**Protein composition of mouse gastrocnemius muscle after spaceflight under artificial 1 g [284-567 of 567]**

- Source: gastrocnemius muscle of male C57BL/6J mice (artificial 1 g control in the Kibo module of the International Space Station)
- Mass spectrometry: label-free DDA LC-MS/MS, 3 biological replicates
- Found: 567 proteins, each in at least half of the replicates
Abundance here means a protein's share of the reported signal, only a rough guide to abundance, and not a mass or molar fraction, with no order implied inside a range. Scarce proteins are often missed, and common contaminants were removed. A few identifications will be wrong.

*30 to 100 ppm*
- Acsl1 (Long-chain-fatty-acid--CoA ligase 1) [P41216]
- Asrgl1 (Isoaspartyl peptidase/L-asparaginase) [Q8C0M9]
- Cacnb1/Cacnb3 (Voltage-dependent L-type calcium channel subunit beta-1) [Q8R3Z5]
- Camk2a (Calcium/calmodulin-dependent protein kinase type II subunit alpha) [P11798]
- Cbr1 (Carbonyl reductase [NADPH] 1) [P48758]
- Cd36 (Platelet glycoprotein 4) [Q08857]
- Cpt1b (Carnitine O-palmitoyltransferase 1, muscle isoform) [Q924X2]
- Cpt2 (Carnitine O-palmitoyltransferase 2, mitochondrial) [P52825]
- Decr1 (2,4-dienoyl-CoA reductase [(3E)-enoyl-CoA-producing], mitochondrial) [Q9CQ62]
- Echs1 (Enoyl-CoA hydratase, mitochondrial) [Q8BH95]
- Eif5a (Eukaryotic translation initiation factor 5A-1) [P63242]
- Eloc (Elongin-C) [P83940]
- Fhl3 (Four and a half LIM domains protein 3) [Q9R059]
- Fkbp3 (Peptidyl-prolyl cis-trans isomerase FKBP3) [Q62446]
- Fth1 (Ferritin heavy chain) [P09528]
- Gdi1 (Rab GDP dissociation inhibitor alpha) [P50396]
- Gstm2 (Glutathione S-transferase Mu 2) [P15626]
- H1-4 (Histone H1.4) [P43274]
- Hspe1 (10 kDa heat shock protein, mitochondrial) [Q64433]
- Kera (Keratocan) [O35367]
- Kng1 (Kininogen-1) [O08677]
- Lama2 (Laminin subunit alpha-2) [Q60675]
- Lamc1 (Laminin subunit gamma-1) [P02468]
- Micos13 (MICOS complex subunit MIC13) [Q8R404]
- Mif (Macrophage migration inhibitory factor) [P34884]
- Naxe (NAD(P)H-hydrate epimerase) [Q8K4Z3]
- Ndufa12 (NADH dehydrogenase [ubiquinone] 1 alpha subcomplex subunit 12) [Q7TMF3]
- Ndufa8 (NADH dehydrogenase [ubiquinone] 1 alpha subcomplex subunit 8) [Q9DCJ5]
- Ndufb8 (NADH dehydrogenase [ubiquinone] 1 beta subcomplex subunit 8, mitochondrial) [Q9D6J5]
- Nutf2 (Nuclear transport factor 2) [P61971]
- Ogn (Mimecan) [Q62000]
- Padi2 (Protein-arginine deiminase type-2) [Q08642]
- Ppp3ca (Protein phosphatase 3 catalytic subunit alpha) [P63328]
- Psma2 (Proteasome subunit alpha type-2) [P49722]
- Psma4 (Proteasome subunit alpha type-4) [Q9R1P0]
- Psma6 (Proteasome subunit alpha type-6) [Q9QUM9]
- Psmb4 (Proteasome subunit beta type-4) [P99026]
- Rab10/Rab35/Rab15/… (Ras-related protein Rab-10) [P61027]
- Rpsa (Small ribosomal subunit protein uS2) [P14206]
- Sdhb (Succinate dehydrogenase [ubiquinone] iron-sulfur subunit, mitochondrial) [Q9CQA3]
- Sms (Spermine synthase) [P97355]
- Spr (Sepiapterin reductase) [Q64105]
- Synm (Synemin) [Q70IV5]
- Tcap (Telethonin) [O70548]
- Txnrd1 (Thioredoxin reductase 1, cytoplasmic) [Q9JMH6]
- Usp5 (Ubiquitin carboxyl-terminal hydrolase 5) [P56399]
- Vapa (Vesicle-associated membrane protein-associated protein A) [Q9WV55]
- Wdr1 (WD repeat-containing protein 1) [O88342]

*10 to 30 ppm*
- Aars1 (Alanine--tRNA ligase, cytoplasmic) [Q8BGQ7]
- Acp1 (Low molecular weight phosphotyrosine protein phosphatase) [Q9D358]
- Aldh2 (Aldehyde dehydrogenase, mitochondrial) [P47738]
- Amd1 (S-adenosylmethionine decarboxylase proenzyme 1) [P0DMN7]
- Ankrd11 (Ankyrin repeat domain-containing protein 11) [E9Q4F7]
- Anxa11 (Annexin A11) [P97384]
- Anxa2 (Annexin A2) [P07356]
- Apoa4 (Apolipoprotein A-IV) [P06728]
- Apoo (MICOS complex subunit Mic26) [Q9DCZ4]
- Aprt (Adenine phosphoribosyltransferase) [P08030]
- Arf3 (ADP-ribosylation factor 3) [P61205]
- Art3 (Ecto-ADP-ribosyltransferase 3) [Q8R2G4]
- Atic (Bifunctional purine biosynthesis protein ATIC) [Q9CWJ9]
- Atox1 (Copper transport protein ATOX1) [O08997]
- Atp5f1d (ATP synthase F(1) complex subunit delta, mitochondrial) [Q9D3D9]
- Banf1 (Barrier-to-autointegration factor) [O54962]
- Bgn (Biglycan) [P28653]
- C3 (Complement C3) [P01027]
- Ca2 (Carbonic anhydrase 2) [P00920]
- Calr (Calreticulin) [P14211]
- Capn1 (Calpain-1 catalytic subunit) [O35350]
- Capns1 (Calpain small subunit 1) [O88456]
- Casq2 (Calsequestrin-2) [O09161]
- Ces1c (Carboxylesterase 1C) [P23953]
- Cfl1 (Cofilin-1) [P18760]
- Chchd2 (Coiled-coil-helix-coiled-coil-helix domain-containing protein 2) [Q9D1L0]
- Cisd1 (CDGSH iron-sulfur domain-containing protein 1) [Q91WS0]
- Cltc (Clathrin heavy chain 1) [Q68FD5]
- Cmya5 (Cardiomyopathy-associated protein 5) [Q70KF4]
- Cops8 (COP9 signalosome complex subunit 8) [Q8VBV7]
- Cox5b (Cytochrome c oxidase subunit 5B, mitochondrial) [P19536]
- Crat (Carnitine O-acetyltransferase) [P47934]
- Csrp3 (Cysteine and glycine-rich protein 3) [P50462]
- Ctsb (Cathepsin B) [P10605]
- Dag1 (Dystroglycan 1) [Q62165]
- Ddb1 (DNA damage-binding protein 1) [Q3U1J4]
- Dhrs7c (Dehydrogenase/reductase SDR family member 7C) [Q8CHS7]
- Dmd (Dystrophin) [P11531]
- Dpp3 (Dipeptidyl peptidase 3) [Q99KK7]
- Dpt (Dermatopontin) [Q9QZZ6]
- Dusp29 (Dual specificity phosphatase 29) [Q8BK84]
- Dusp3 (Dual specificity protein phosphatase 3) [Q9D7X3]
- Dynll2 (Dynein light chain 2, cytoplasmic) [Q9D0M5]
- Ech1 (Delta(3,5)-Delta(2,4)-dienoyl-CoA isomerase, mitochondrial) [O35459]
- Eif4e (Eukaryotic translation initiation factor 4E) [P63073]
- Etfdh (Electron transfer flavoprotein-ubiquinone oxidoreductase, mitochondrial) [Q921G7]
- Fahd1 (Oxaloacetate tautomerase FAHD1, mitochondrial) [Q8R0F8]
- Gars1 (Glycine--tRNA ligase) [Q9CZD3]
- Gart (Trifunctional purine biosynthetic protein adenosine-3) [Q64737]
- Gc (Vitamin D-binding protein) [P21614]
- Gja4 (Gap junction alpha-4 protein) [P28235]
- Glul (Glutamine synthetase) [P15105]
- Gsn (Gelsolin) [P13020]
- H1-2 (Histone H1.2) [P15864]
- Hhatl (Protein-cysteine N-palmitoyltransferase HHAT-like protein) [Q9D1G3]
- Hibch (3-hydroxyisobutyryl-CoA hydrolase, mitochondrial) [Q8QZS1]
- Hspb7 (Heat shock protein beta-7) [P35385]
- Hspg2 (Basement membrane-specific heparan sulfate proteoglycan core protein) [Q05793]
- Jph1 (Junctophilin-1) [Q9ET80]
- Jsrp1 (Junctional sarcoplasmic reticulum protein 1) [Q3MI48]
- Kgd4 (Alpha-ketoglutarate dehydrogenase component 4) [Q9CQX8]
- Lamb2 (Laminin subunit beta-2) [Q61292]
- Mapk12 (Mitogen-activated protein kinase 12) [O08911]
- Mpz (Myelin protein P0) [P27573]
- Mtnd5 (NADH-ubiquinone oxidoreductase chain 5) [P03921]
- Mug1 (Murinoglobulin-1) [P28665]
- Myh7b (Myosin-7B) [A2AQP0]
- Ndufa11 (NADH dehydrogenase [ubiquinone] 1 alpha subcomplex subunit 11) [Q9D8B4]
- Ndufa13 (NADH dehydrogenase [ubiquinone] 1 alpha subcomplex subunit 13) [Q9ERS2]
- Ndufa5 (NADH dehydrogenase [ubiquinone] 1 alpha subcomplex subunit 5) [Q9CPP6]
- Nit2 (Omega-amidase NIT2) [Q9JHW2]
- Nme1 (Nucleoside diphosphate kinase A) [P15532]
- Nsfl1c (NSFL1 cofactor p47) [Q9CZ44]
- Nt5c3a (Cytosolic 5'-nucleotidase 3A) [Q9D020]
- Oat (Ornithine aminotransferase, mitochondrial) [P29758]
- Ola1 (Obg-like ATPase 1) [Q9CZ30]
- Pacsin3 (Protein kinase C and casein kinase II substrate protein 3) [Q99JB8]
- Pcca (Propionyl-CoA carboxylase alpha chain, mitochondrial) [Q91ZA3]
- Pgam1 (Phosphoglycerate mutase 1) [Q9DBJ1]
- Pgp (Glycerol-3-phosphate phosphatase) [Q8CHP8]
- Phpt1 (14 kDa phosphohistidine phosphatase) [Q9DAK9]
- Pitpna (Phosphatidylinositol transfer protein alpha isoform) [P53810]
- Plin4 (Perilipin-4) [O88492]
- Ppa1 (Inorganic pyrophosphatase) [Q9D819]
- Ppp1cb/Ppp1ca (Serine/threonine-protein phosphatase PP1-beta catalytic subunit) [P62141]
- Ppp2r2a (Serine/threonine-protein phosphatase 2A 55 kDa regulatory subunit B alpha isoform) [Q6P1F6]
- Prkaca (cAMP-dependent protein kinase catalytic subunit alpha) [P05132]
- Prr33 (Proline-rich protein 33) [Q8C494]
- Prxl2b (Prostamide/prostaglandin F synthase) [Q9DB60]
- Psma5 (Proteasome subunit alpha type-5) [Q9Z2U1]
- Psma7/Psma8 (Proteasome subunit alpha type-7) [Q9Z2U0]
- Psmb3 (Proteasome subunit beta type-3) [Q9R1P1]
- Psmb7 (Proteasome subunit beta type-7) [P70195]
- Psmc2 (26S proteasome regulatory subunit 7) [P46471]
- Psmc6 (26S proteasome regulatory subunit 10B) [P62334]
- Psmd2 (26S proteasome non-ATPase regulatory subunit 2) [Q8VDM4]
- Ptpa (Serine/threonine-protein phosphatase 2A activator) [P58389]
- Rab11b (Ras-related protein Rab-11B) [P46638]
- Rac2 (Ras-related C3 botulinum toxin substrate 2) [Q05144]
- Ran (GTP-binding nuclear protein Ran) [P62827]
- Rars1 (Arginine--tRNA ligase, cytoplasmic) [Q9D0I9]
- Rdx (Radixin) [P26043]
- Rhoa (Transforming protein RhoA) [Q9QUI0]
- Sar1b (Small COPII coat GTPase SAR1B) [Q9CQC9]
- Scrn3 (Secernin-3) [Q3TMH2]
- Serpina1b (Alpha-1-antitrypsin 1-2) [P22599]
- Smtnl2 (Smoothelin-like protein 2) [Q8CI12]
- Snta1 (Alpha-1-syntrophin) [Q61234]
- Speg (Striated muscle-specific serine/threonine-protein kinase) [Q62407]
- Stac3 (SH3 and cysteine-rich domain-containing protein 3) [Q8BZ71]
- Synpo2l (Synaptopodin 2-like protein) [Q8BWB1]
- Thop1 (Thimet oligopeptidase) [Q8C1A5]
- Tmem38a (Trimeric intracellular cation channel type A) [Q3TMP8]
- Tnnc1 (Troponin C, slow skeletal and cardiac muscles) [P19123]
- Tuba8 (Tubulin alpha-8 chain) [Q9JJZ2]
- Txn (Thioredoxin) [P10639]
- Txnl1 (Thioredoxin-like protein 1) [Q8CDN6]
- Ube2l3 (Ubiquitin-conjugating enzyme E2 L3) [P68037]
- Ube2n (Ubiquitin-conjugating enzyme E2 N) [P61089]
- Uchl3 (Ubiquitin carboxyl-terminal hydrolase isozyme L3) [Q9JKB1]
- Vapb (Vesicle-associated membrane protein-associated protein B) [Q9QY76]
- Vim (Vimentin) [P20152]

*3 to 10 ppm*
- Aamdc (Mth938 domain-containing protein) [Q8R0P4]
- Acot2 (Acyl-coenzyme A thioesterase 2, mitochondrial) [Q9QYR9]
- Aimp2 (Aminoacyl tRNA synthase complex-interacting multifunctional protein 2) [Q8R010]
- Aldh7a1 (Alpha-aminoadipic semialdehyde dehydrogenase) [Q9DBF1]
- Atp1a1 (Sodium/potassium-transporting ATPase subunit alpha-1) [Q8VDN2]
- Bcat2 (Branched-chain-amino-acid aminotransferase, mitochondrial) [O35855]
- Blvrb (Flavin reductase (NADPH)) [Q923D2]
- Bpgm (Bisphosphoglycerate mutase) [P15327]
- Cacna1s (Voltage-dependent L-type calcium channel subunit alpha-1S) [Q02789]
- Camk2g (Calcium/calmodulin-dependent protein kinase type II subunit gamma) [Q923T9]
- Cand2 (Cullin-associated NEDD8-dissociated protein 2) [Q6ZQ73]
- Cap2 (Adenylyl cyclase-associated protein 2) [Q9CYT6]
- Capza1 (F-actin-capping protein subunit alpha-1) [P47753]
- Cct8 (T-complex protein 1 subunit theta) [P42932]
- Ces1d (Carboxylesterase 1D) [Q8VCT4]
- Chchd3 (MICOS complex subunit Mic19) [Q9CRB9]
- Clip1 (CAP-Gly domain-containing linker protein 1) [Q922J3]
- Col15a1 (Collagen alpha-1(XV) chain) [O35206]
- Cops4 (COP9 signalosome complex subunit 4) [O88544]
- Coq8a (Atypical kinase COQ8A, mitochondrial) [Q60936]
- Cp (Ceruloplasmin) [Q61147]
- Crot (Peroxisomal carnitine O-octanoyltransferase) [Q9DC50]
- Cse1l (Exportin-2) [Q9ERK4]
- Dcun1d2 (DCN1-like protein 2) [Q8BZJ7]
- Dhdh (Trans-1,2-dihydrobenzene-1,2-diol dehydrogenase) [Q9DBB8]
- Dnpep (Aspartyl aminopeptidase) [Q9Z2W0]
- Dpysl2 (Dihydropyrimidinase-related protein 2) [O08553]
- Eif4b (Eukaryotic translation initiation factor 4B) [Q8BGD9]
- Eif5a2 (Eukaryotic translation initiation factor 5A-2) [Q8BGY2]
- Eml1 (Echinoderm microtubule-associated protein-like 1) [Q05BC3]
- Fitm1 (Fat storage-inducing transmembrane protein 1) [Q91V79]
- Fundc2 (FUN14 domain-containing protein 2) [Q9D6K8]
- Glud1 (Glutamate dehydrogenase 1, mitochondrial) [P26443]
- Gnas (Guanine nucleotide-binding protein G(s) subunit alpha isoforms XLas) [Q6R0H7]
- Gpd1l (Glycerol-3-phosphate dehydrogenase 1-like protein) [Q3ULJ0]
- Gsr (Glutathione reductase, mitochondrial) [P47791]
- Gsto1 (Glutathione S-transferase omega-1) [O09131]
- H2ax (Histone H2AX) [P27661]
- Hnrnpk (Heterogeneous nuclear ribonucleoprotein K) [P61979]
- Immt (MICOS complex subunit Mic60) [Q8CAQ8]
- Isoc2a (Isochorismatase domain-containing protein 2A) [P85094]
- Lamb1 (Laminin subunit beta-1) [P02469]
- Lmcd1 (LIM and cysteine-rich domains protein 1) [Q8VEE1]
- Lrpprc (Leucine-rich PPR motif-containing protein, mitochondrial) [Q6PB66]
- Lta4h (Leukotriene A-4 hydrolase) [P24527]
- Mapk14 (Mitogen-activated protein kinase 14) [P47811]
- Mmut (Methylmalonyl-CoA mutase, mitochondrial) [P16332]
- Myl10 (Myosin regulatory light chain 10) [Q62082]
- Myl4 (Myosin light chain 4) [P09541]
- Myl6 (Myosin light polypeptide 6) [Q60605]
- Ndufa7 (NADH dehydrogenase [ubiquinone] 1 alpha subcomplex subunit 7) [Q9Z1P6]
- Ndufb6 (NADH dehydrogenase [ubiquinone] 1 beta subcomplex subunit 6) [Q3UIU2]
- Ndufs5 (NADH dehydrogenase [ubiquinone] iron-sulfur protein 5) [Q99LY9]
- Otub1 (Ubiquitin thioesterase OTUB1) [Q7TQI3]
- Pafah1b1 (Platelet-activating factor acetylhydrolase IB subunit beta) [P63005]
- Pbxip1 (Pre-B-cell leukemia transcription factor-interacting protein 1) [Q3TVI8]
- Pccb (Propionyl-CoA carboxylase beta chain, mitochondrial) [Q99MN9]
- Pdia6 (Protein disulfide-isomerase A6) [Q922R8]
- Pdk4 ([Pyruvate dehydrogenase (acetyl-transferring)] kinase isozyme 4, mitochondrial) [O70571]
- Pdpr (Pyruvate dehydrogenase phosphatase regulatory subunit, mitochondrial) [Q7TSQ8]
- Pgd (6-phosphogluconate dehydrogenase, decarboxylating) [Q9DCD0]
- Ppm1b (Protein phosphatase 1B) [P36993]
- Ppp3cb (Serine/threonine-protein phosphatase 2B catalytic subunit beta isoform) [P48453]
- Prep (Prolyl endopeptidase) [Q9QUR6]
- Prkaa2/Prkaa1 (5'-AMP-activated protein kinase catalytic subunit alpha-2) [Q8BRK8]
- Prkacb (cAMP-dependent protein kinase catalytic subunit beta) [P68181]
- Prune1 (Exopolyphosphatase PRUNE1) [Q8BIW1]
- Psmd1 (26S proteasome non-ATPase regulatory subunit 1) [Q3TXS7]
- Psmd11 (26S proteasome non-ATPase regulatory subunit 11) [Q8BG32]
- Psmd12 (26S proteasome non-ATPase regulatory subunit 12) [Q9D8W5]
- Psmd13 (26S proteasome non-ATPase regulatory subunit 13) [Q9WVJ2]
- Psmd3 (26S proteasome non-ATPase regulatory subunit 3) [P14685]
- Psmd6 (26S proteasome non-ATPase regulatory subunit 6) [Q99JI4]
- Rack1 (Small ribosomal subunit protein RACK1) [P68040]
- Rps3 (Small ribosomal subunit protein uS3) [P62908]
- Rsu1 (Ras suppressor protein 1) [Q01730]
- Sgca (Alpha-sarcoglycan) [P82350]
- Slc25a11 (Mitochondrial 2-oxoglutarate/malate carrier protein) [Q9CR62]
- Sptb (Spectrin beta chain, erythrocytic) [P15508]
- Stat5b (Signal transducer and activator of transcription 5B) [P42232]
- Stip1 (Stress-induced-phosphoprotein 1) [Q60864]
- Syncrip (Heterogeneous nuclear ribonucleoprotein Q) [Q7TMK9]
- Tgm2 (Protein-glutamine gamma-glutamyltransferase 2) [P21981]
- Tkt (Transketolase) [P40142]
- Tnnt1 (Troponin T, slow skeletal muscle) [O88346]
- Tpm4 (Tropomyosin alpha-4 chain) [Q6IRU2]
- Tufm (Elongation factor Tu, mitochondrial) [Q8BFR5]
- Ube2d1 (Ubiquitin-conjugating enzyme E2 D1) [P61080]
- Vars1 (Valine--tRNA ligase) [Q9Z1Q9]
- Xirp1 (Xin actin-binding repeat-containing protein 1) [O70373]
- Ywhah (14-3-3 protein eta) [P68510]

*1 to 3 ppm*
- Adk (Adenosine kinase) [P55264]
- Atp2a2 (Sarcoplasmic/endoplasmic reticulum calcium ATPase 2) [O55143]
- Cat (Catalase) [P24270]
- Dars1 (Aspartate--tRNA ligase, cytoplasmic) [Q922B2]
- Ehd2 (EH domain-containing protein 2) [Q8BH64]
- Fga (Fibrinogen alpha chain) [E9PV24]
- H2az1 (Histone H2A.Z) [P0C0S6]
- Hmgb1 (High mobility group protein B1) [P63158]
- Hspa1b (Heat shock 70 kDa protein 1B) [P17879]
- Impa1 (Inositol monophosphatase 1) [O55023]
- Kif5b (Kinesin-1 heavy chain) [Q61768]
- Klhl40 (Kelch-like protein 40) [Q9D783]
- Myom3 (Myomesin-3) [A2ABU4]
- Ndufs7 (NADH dehydrogenase [ubiquinone] iron-sulfur protein 7, mitochondrial) [Q9DC70]
- Serpina1d (Alpha-1-antitrypsin 1-4) [Q00897]
- Taldo1 (Transaldolase) [Q93092]
- Tubb2b (Tubulin beta-2B chain) [Q9CWF2]

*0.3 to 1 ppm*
- Hsp90aa1 (Heat shock protein HSP 90-alpha) [P07901]
- Myl6b (Myosin light chain 6B) [Q8CI43]
- Nefm (Neurofilament medium polypeptide) [P08553]
- Ubr4 (E3 ubiquitin-protein ligase UBR4) [A2AN08]
- Ybx1 (Y-box-binding protein 1) [P62960]

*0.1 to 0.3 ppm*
- Ywhab (14-3-3 protein beta/alpha) [Q9CQV8]